## Efnb3, Ephrin B3, Rattus norvegicus

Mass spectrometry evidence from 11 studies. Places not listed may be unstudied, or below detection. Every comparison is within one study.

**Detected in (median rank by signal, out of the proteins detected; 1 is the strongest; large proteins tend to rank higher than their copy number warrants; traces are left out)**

- cortical neurons — #1500 of 3300 (2 studies, 1000 to 2000)
- atrial cardiomyocytes — #1800 of 4400 (1 study)
- heart — #2900 of 6500 (2 studies, 2500 to 3200)
- primitive heart tube — #3300 of 7100 (1 study)
- right ventricle — #3100 of 5300 (1 study)
- left ventricle — #3100 of 5400 (1 study)
- hippocampus — #4800 of 8500 (2 studies, 4700 to 4800)

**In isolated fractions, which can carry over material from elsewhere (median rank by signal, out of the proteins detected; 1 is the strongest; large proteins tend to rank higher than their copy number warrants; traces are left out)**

- cortical neurons, cell surface — #86 of 830 (1 study)

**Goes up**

- NHE6 knockout vs wild type, in hippocampus of 8.5-month-old male rats: 1.4-fold (n=7)

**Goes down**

- Tbx18 transduction vs GFP transduction, in neonatal rat ventricular myocytes in culture: 1.9-fold (n=5)